**Homo sapiens MPV17L Mpv17-like protein**

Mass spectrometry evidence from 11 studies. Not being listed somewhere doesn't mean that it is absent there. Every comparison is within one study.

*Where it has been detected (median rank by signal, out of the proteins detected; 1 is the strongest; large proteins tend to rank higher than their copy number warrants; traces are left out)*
* Huh7 cells (Homo sapiens with MERS coronavirus): no. 3900 of 6900 (1 study)
* Huh7 cells: no. 4200 of 7200 (2 studies, 4100 to 4400)
* HepG2 cells: no. 4300 of 7300 (7 studies, 2800 to 5900)
* Huh7 cells (Homo sapiens with SARS coronavirus): no. 4100 of 6500 (1 study)
* Huh7 cells (Homo sapiens with Severe acute respiratory syndrome coronavirus 2): no. 4500 of 7600 (1 study)
* 293T cells (Homo sapiens with Severe acute respiratory syndrome coronavirus 2): no. 4800 of 7600 (1 study)
* 293T cells: no. 4900 of 7600 (1 study)

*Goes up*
* 22Rv1 prostate cancer cells vs benign RWPE-1 cells, both in MEM — human 22Rv1 prostate cancer cells vs human RWPE-1 benign prostate epithelial cells — quantified only in 22Rv1 (n=3)
* LNCaP prostate cancer cells vs benign RWPE-1 cells, both in MEM — human LNCaP prostate cancer cells vs human RWPE-1 benign prostate epithelial cells — quantified only in LNCaP (n=3)

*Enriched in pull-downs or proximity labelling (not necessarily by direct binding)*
* wild-type envelope pull-down vs control pull-down — anti-FLAG pull-downs from human Huh7 cells expressing FLAG-tagged dengue virus envelope protein — 11-fold (n=3)